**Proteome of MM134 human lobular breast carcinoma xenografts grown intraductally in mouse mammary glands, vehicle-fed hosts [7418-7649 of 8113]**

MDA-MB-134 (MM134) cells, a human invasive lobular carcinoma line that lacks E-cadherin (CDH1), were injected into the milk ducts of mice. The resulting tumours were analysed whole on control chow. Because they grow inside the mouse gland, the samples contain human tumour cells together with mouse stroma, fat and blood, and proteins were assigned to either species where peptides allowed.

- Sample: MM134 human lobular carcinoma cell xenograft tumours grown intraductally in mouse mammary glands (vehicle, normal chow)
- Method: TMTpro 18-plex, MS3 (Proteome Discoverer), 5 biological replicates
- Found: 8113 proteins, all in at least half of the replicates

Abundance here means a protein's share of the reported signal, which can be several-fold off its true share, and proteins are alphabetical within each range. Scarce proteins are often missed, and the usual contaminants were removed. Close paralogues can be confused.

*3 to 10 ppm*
AAAS (Aladin) from Homo sapiens; AATF (Protein AATF) from Homo sapiens; ABCA1 (Phospholipid-transporting ATPase ABCA1) from Homo sapiens; Abhd10 (Palmitoyl-protein thioesterase ABHD10, mitochondrial) from Mus musculus; Acad11 (Acyl-CoA dehydrogenase family member 11) from Mus musculus; Acbd6 (Acyl-CoA-binding domain-containing protein 6) from Mus musculus; ADAM9 (Disintegrin and metalloproteinase domain-containing protein 9) from Homo sapiens; AFG1L (AFG1-like ATPase) from Homo sapiens; Agfg2 (Arf-GAP domain and FG repeat-containing protein 2) from Mus musculus; Akt1 (RAC-alpha serine/threonine-protein kinase) from Mus musculus; Aldh1a3 (Retinaldehyde dehydrogenase 3) from Mus musculus; Anapc13 (Anaphase-promoting complex subunit 13) from Mus musculus; ANKMY2 (Ankyrin repeat and MYND domain-containing protein 2) from Homo sapiens; ANKRD13A (Ankyrin repeat domain-containing protein 13A) from Homo sapiens; ANXA9 (Annexin A9) from Homo sapiens; AP1G2 (AP-1 complex subunit gamma-like 2) from Homo sapiens; Ap3m1 (AP-3 complex subunit mu-1) from Mus musculus; AP5Z1 (AP-5 complex subunit zeta-1) from Homo sapiens; App (Amyloid-beta precursor protein) from Mus musculus; Arb2a (Cotranscriptional regulator ARB2A) from Mus musculus; ARHGAP17 (Rho GTPase-activating protein 17) from Homo sapiens; ARHGAP32 (Rho GTPase-activating protein 32) from Homo sapiens; Arhgef2 (Rho guanine nucleotide exchange factor 2) from Mus musculus; Arl3 (ADP-ribosylation factor-like protein 3) from Mus musculus; ARVCF (Splicing regulator ARVCF) from Homo sapiens; Asap1 (Arf-GAP with SH3 domain, ANK repeat and PH domain-containing protein 1) from Mus musculus; ASS1 (Argininosuccinate synthase) from Homo sapiens; ATM (Serine-protein kinase ATM) from Homo sapiens; Bcl2l11 (Bcl-2-like protein 11) from Mus musculus; Bclaf1 (Bcl-2-associated transcription factor 1) from Mus musculus.
BIRC6 (Dual E2 ubiquitin-conjugating enzyme/E3 ubiquitin-protein ligase BIRC6) from Homo sapiens; BLNK (B-cell linker protein) from Homo sapiens; BLZF1 (Golgin-45) from Homo sapiens; Bmp2k (BMP-2-inducible protein kinase) from Mus musculus; BRSK2 (Serine/threonine-protein kinase BRSK2) from Homo sapiens; Bst2 (Bone marrow stromal antigen 2) from Mus musculus; Cand2 (Cullin-associated NEDD8-dissociated protein 2) from Mus musculus; CBX6 (Chromobox protein homolog 6) from Homo sapiens; CCDC141 (Coiled-coil domain-containing protein 141) from Homo sapiens; CCDC43 (Coiled-coil domain-containing protein 43) from Homo sapiens; Cd151 (CD151 antigen) from Mus musculus; CDKN2A (Cyclin-dependent kinase inhibitor 2A) from Homo sapiens; CEACAM6 (Cell adhesion molecule CEACAM6) from Homo sapiens; Cela2a (Chymotrypsin-like elastase family member 2A) from Mus musculus; Chd4 (Chromodomain-helicase-DNA-binding protein 4) from Mus musculus; CHST14 (Carbohydrate sulfotransferase 14) from Homo sapiens; CHTF18 (Chromosome transmission fidelity protein 18 homolog) from Homo sapiens; Cnn3 (Calponin-3) from Mus musculus; Crp (C-reactive protein) from Mus musculus; Cryab (Alpha-crystallin B chain) from Mus musculus; DDX5 (Probable ATP-dependent RNA helicase DDX5) from Homo sapiens; DEPDC5 (GATOR1 complex protein DEPDC5) from Homo sapiens; Dera (Deoxyribose-phosphate aldolase) from Mus musculus; Des (Desmin) from Mus musculus; DGCR6 (Protein DGCR6) from Homo sapiens; Dis3 (Exosome complex exonuclease RRP44) from Mus musculus; DNAL4 (Dynein axonemal light chain 4) from Homo sapiens; DNLZ (DNL-type zinc finger protein) from Homo sapiens; Dock1 (Dedicator of cytokinesis protein 1) from Mus musculus; Dock2 (Dedicator of cytokinesis protein 2) from Mus musculus.
EFCAB14 (EF-hand calcium-binding domain-containing protein 14) from Homo sapiens; Egfr (Epidermal growth factor receptor) from Mus musculus; ELK1 (ETS domain-containing protein Elk-1) from Homo sapiens; Enoph1 (Enolase-phosphatase E1) from Mus musculus; Enpp4 (Bis(5'-adenosyl)-triphosphatase enpp4) from Mus musculus; Epb41l1 (Band 4.1-like protein 1) from Mus musculus; ERBB2 (Receptor tyrosine-protein kinase erbB-2) from Homo sapiens; ETNK1 (Ethanolamine kinase 1) from Homo sapiens; Fcgr4 (Low affinity immunoglobulin gamma Fc region receptor III-A) from Mus musculus; FGD4 (FYVE, RhoGEF and PH domain-containing protein 4) from Homo sapiens; FGFR4 (Fibroblast growth factor receptor 4) from Homo sapiens; FLAD1 (FAD synthase) from Homo sapiens; Flad1 (FAD synthase) from Mus musculus; FNDC3A (Fibronectin type-III domain-containing protein 3A) from Homo sapiens; Frg1 (Protein FRG1) from Mus musculus; Frs2 (Fibroblast growth factor receptor substrate 2) from Mus musculus; GABPA (GA-binding protein alpha chain) from Homo sapiens; GATM (Glycine amidinotransferase, mitochondrial) from Homo sapiens; Gcc2 (GRIP and coiled-coil domain-containing protein 2) from Mus musculus; GDE1 (Glycerophosphodiester phosphodiesterase 1) from Homo sapiens; GIPC1 (PDZ domain-containing protein GIPC1) from Homo sapiens; Git1 (ARF GTPase-activating protein GIT1) from Mus musculus; GLT8D1 (Glycosyltransferase 8 domain-containing protein 1) from Homo sapiens; Gmps (GMP synthase [glutamine-hydrolyzing]) from Mus musculus; Gorasp1 (Golgi reassembly-stacking protein 1) from Mus musculus; Gspt1 (Eukaryotic peptide chain release factor GTP-binding subunit ERF3A) from Mus musculus; Gtf2a1 (Transcription initiation factor IIA subunit 1) from Mus musculus; Gtf2f1 (General transcription factor IIF subunit 1) from Mus musculus; Gys1 (Glycogen [starch] synthase, muscle) from Mus musculus; HLA-DRA (HLA class II histocompatibility antigen, DR alpha chain) from Homo sapiens.
Hnrnpm (Heterogeneous nuclear ribonucleoprotein M) from Mus musculus; HPS1 (BLOC-3 complex member HPS1) from Homo sapiens; ICAM1 (Intercellular adhesion molecule 1) from Homo sapiens; Igbp1 (Immunoglobulin-binding protein 1) from Mus musculus; Igtp (Immunity-related GTPase family M protein 3) from Mus musculus; INPP4A (Inositol polyphosphate-4-phosphatase type I A) from Homo sapiens; IQSEC2 (IQ motif and SEC7 domain-containing protein 2) from Homo sapiens; IRF5 (Interferon regulatory factor 5) from Homo sapiens; ITGB6 (Integrin beta-6) from Homo sapiens; Itm2b (Integral membrane protein 2B) from Mus musculus; Jph2 (Junctophilin-2) from Mus musculus; KCTD18 (BTB/POZ domain-containing protein KCTD18) from Homo sapiens; KLF16 (Krueppel-like factor 16) from Homo sapiens; KMT2C (Histone-lysine N-methyltransferase 2C) from Homo sapiens; LCN2 (Neutrophil gelatinase-associated lipocalin) from Homo sapiens; LLGL1 (Lethal(2) giant larvae protein homolog 1) from Homo sapiens; LRG1 (Leucine-rich alpha-2-glycoprotein) from Homo sapiens; Lyz2 (Lysozyme C-2) from Mus musculus; Macrod1 (ADP-ribose glycohydrolase MACROD1) from Mus musculus; MAP1B (Microtubule-associated protein 1B) from Homo sapiens; MAP3K7 (Mitogen-activated protein kinase kinase kinase 7) from Homo sapiens; MCC (Colorectal mutant cancer protein) from Homo sapiens; Mcu (Calcium uniporter protein, mitochondrial) from Mus musculus; Mettl26 (Methyltransferase-like 26) from Mus musculus; Mfn2 (Mitofusin-2) from Mus musculus; MISP (Mitotic interactor and substrate of PLK1) from Homo sapiens; Mrap (Melanocortin-2 receptor accessory protein) from Mus musculus; MRPL21 (Large ribosomal subunit protein bL21m) from Homo sapiens; MTERF4 (Transcription termination factor 4, mitochondrial) from Homo sapiens; MTMR10 (Myotubularin-related protein 10) from Homo sapiens.
Mtnd5 (NADH-ubiquinone oxidoreductase chain 5) from Mus musculus; MTSS1 (Protein MTSS 1) from Homo sapiens; Mtx1 (Metaxin-1) from Mus musculus; Mtx2 (Metaxin-2) from Mus musculus; MYH1 (Myosin-1) from Homo sapiens; MYH7 (Myosin-7) from Homo sapiens; Myot (Myotilin) from Mus musculus; Ndufa12 (NADH dehydrogenase [ubiquinone] 1 alpha subcomplex subunit 12) from Mus musculus; NMT2 (Glycylpeptide N-tetradecanoyltransferase 2) from Homo sapiens; Npepl1 (Probable aminopeptidase NPEPL1) from Mus musculus; Ntan1 (Protein N-terminal asparagine amidohydrolase) from Mus musculus; NUDT6 (Nucleoside diphosphate-linked moiety X motif 6) from Homo sapiens; NUMBL (Numb-like protein) from Homo sapiens; Nup43 (Nucleoporin Nup43) from Mus musculus; P2RX4 (P2X purinoceptor 4) from Homo sapiens; PADI3 (Protein-arginine deiminase type-3) from Homo sapiens; PCYOX1L (Prenylcysteine oxidase 1-like) from Homo sapiens; Pdcd6 (Programmed cell death protein 6) from Mus musculus; PDPR (Pyruvate dehydrogenase phosphatase regulatory subunit, mitochondrial) from Homo sapiens; Pds5b (Sister chromatid cohesion protein PDS5 homolog B) from Mus musculus; PDSS2 (All trans-polyprenyl-diphosphate synthase PDSS2) from Homo sapiens; PEF1 (Peflin) from Homo sapiens; PFKP (ATP-dependent 6-phosphofructokinase, platelet type) from Homo sapiens; PGK2 (Phosphoglycerate kinase 2) from Homo sapiens; PHLDA3 (Pleckstrin homology-like domain family A member 3) from Homo sapiens; Pitpnm1 (Membrane-associated phosphatidylinositol transfer protein 1) from Mus musculus; PLEKHG4 (Puratrophin-1) from Homo sapiens; PLEKHG5 (Pleckstrin homology domain-containing family G member 5) from Homo sapiens; Plekhm2 (Pleckstrin homology domain-containing family M member 2) from Mus musculus; PLIN1 (Perilipin-1) from Homo sapiens.
PM20D2 (Xaa-Arg dipeptidase) from Homo sapiens; POMGNT2 (Protein O-linked-mannose beta-1,4-N-acetylglucosaminyltransferase 2) from Homo sapiens; POTEJ (POTE ankyrin domain family member J) from Homo sapiens; PPP1R37 (Protein phosphatase 1 regulatory subunit 37) from Homo sapiens; PPP2R1B (Serine/threonine-protein phosphatase 2A 65 kDa regulatory subunit A beta isoform) from Homo sapiens; Prkaca (cAMP-dependent protein kinase catalytic subunit alpha) from Mus musculus; PRKD2 (Serine/threonine-protein kinase D2) from Homo sapiens; PRMT7 (Protein arginine N-methyltransferase 7) from Homo sapiens; PRRT3 (Proline-rich transmembrane protein 3) from Homo sapiens; Psph (Phosphoserine phosphatase) from Mus musculus; Pter (N-acetyltaurine hydrolase) from Mus musculus; Ptgis (Prostacyclin synthase) from Mus musculus; Pym1 (Partner of Y14 and mago) from Mus musculus; QNG1 (Queuosine 5'-phosphate N-glycosylase/hydrolase) from Mus musculus; RACGAP1 (Rac GTPase-activating protein 1) from Homo sapiens; RAF1 (RAF proto-oncogene serine/threonine-protein kinase) from Homo sapiens; Reps2 (RalBP1-associated Eps domain-containing protein 2) from Mus musculus; Rgl2 (Ral guanine nucleotide dissociation stimulator-like 2) from Mus musculus; Ric8b (Chaperone Ric-8B) from Mus musculus; Rnmt (mRNA cap guanine-N(7) methyltransferase) from Mus musculus; RPAP1 (RNA polymerase II-associated protein 1) from Homo sapiens; RRN3 (RNA polymerase I-specific transcription initiation factor RRN3) from Homo sapiens; Rufy1 (RUN and FYVE domain-containing protein 1) from Mus musculus; SCUBE2 (Signal peptide, CUB and EGF-like domain-containing protein 2) from Homo sapiens; Sdr39u1 (Epimerase family protein SDR39U1) from Mus musculus; SEC61A1 (Protein transport protein Sec61 subunit alpha isoform 1) from Homo sapiens; SENP7 (Sentrin-specific protease 7) from Homo sapiens; SEPHS2 (Selenide, water dikinase 2) from Homo sapiens; Septin10 (Septin-10) from Mus musculus; Serpina3m (Serine protease inhibitor A3M) from Mus musculus.
SGSH (N-sulphoglucosamine sulphohydrolase) from Homo sapiens; Sh3glb1 (Endophilin-B1) from Mus musculus; Shtn1 (Shootin-1) from Mus musculus; Skap2 (Src kinase-associated phosphoprotein 2) from Mus musculus; SLC25A10 (Mitochondrial dicarboxylate carrier) from Homo sapiens; Slc39a10 (Zinc transporter ZIP10) from Mus musculus; Slc39a7 (Zinc transporter SLC39A7) from Mus musculus; Slirp (SRA stem-loop-interacting RNA-binding protein, mitochondrial) from Mus musculus; SMPD4 (Sphingomyelin phosphodiesterase 4) from Homo sapiens; SNPH (Syntaphilin) from Homo sapiens; SSC5D (Soluble scavenger receptor cysteine-rich domain-containing protein SSC5D) from Homo sapiens; ST3GAL1 (CMP-N-acetylneuraminate-beta-galactosamide-alpha-2,3-sialyltransferase 1) from Homo sapiens; Stk10 (Serine/threonine-protein kinase 10) from Mus musculus; STK11 (Serine/threonine-protein kinase STK11) from Homo sapiens; STOM (Stomatin) from Homo sapiens; Ston1 (Stonin-1) from Mus musculus; Stxbp5 (Syntaxin-binding protein 5) from Mus musculus; Sub1 (Activated RNA polymerase II transcriptional coactivator p15) from Mus musculus; Syk (Tyrosine-protein kinase SYK) from Mus musculus; SYNPO2 (Synaptopodin-2) from Homo sapiens; TACSTD2 (Tumor-associated calcium signal transducer 2) from Homo sapiens; Taf10 (Transcription initiation factor TFIID subunit 10) from Mus musculus; TAF3 (Transcription initiation factor TFIID subunit 3) from Homo sapiens; TCF12 (Transcription factor 12) from Homo sapiens; TEX10 (Testis-expressed protein 10) from Homo sapiens; Tinagl1 (Tubulointerstitial nephritis antigen-like) from Mus musculus; Tmed1 (Transmembrane emp24 domain-containing protein 1) from Mus musculus; Tmem38b (Trimeric intracellular cation channel type B) from Mus musculus; TMEM94 (Transmembrane protein 94) from Homo sapiens; Tmod2 (Tropomodulin-2) from Mus musculus.
Tmtc3 (Protein O-mannosyl-transferase TMTC3) from Mus musculus; TOR3A (Torsin-3A) from Homo sapiens; Tpcn1 (Two pore calcium channel protein 1) from Mus musculus; Trappc2l (Trafficking protein particle complex subunit 2-like protein) from Mus musculus; TRIM26 (Tripartite motif-containing protein 26) from Homo sapiens; TSC2 (Tuberin) from Homo sapiens; Tsc22d3 (TSC22 domain family protein 3) from Mus musculus; UBAP1 (Ubiquitin-associated protein 1) from Homo sapiens; UBE3B (Ubiquitin-protein ligase E3B) from Homo sapiens; Ubr4 (E3 ubiquitin-protein ligase UBR4) from Mus musculus; USP30 (Ubiquitin carboxyl-terminal hydrolase 30) from Homo sapiens; UVSSA (UV-stimulated scaffold protein A) from Homo sapiens; VANGL1 (Vang-like protein 1) from Homo sapiens; VBP1 (Prefoldin subunit 3) from Homo sapiens; VCAM1 (Vascular cell adhesion protein 1) from Homo sapiens; VIM (Vimentin) from Homo sapiens; WASH2P (WAS protein family homolog 2) from Homo sapiens; Yars1 (Tyrosine--tRNA ligase, cytoplasmic) from Mus musculus; Yy1 (Transcriptional repressor protein YY1) from Mus musculus; ZBTB33 (Transcriptional regulator Kaiso) from Homo sapiens; ZDHHC13 (Palmitoyltransferase ZDHHC13) from Homo sapiens; Zfand1 (AN1-type zinc finger protein 1) from Mus musculus.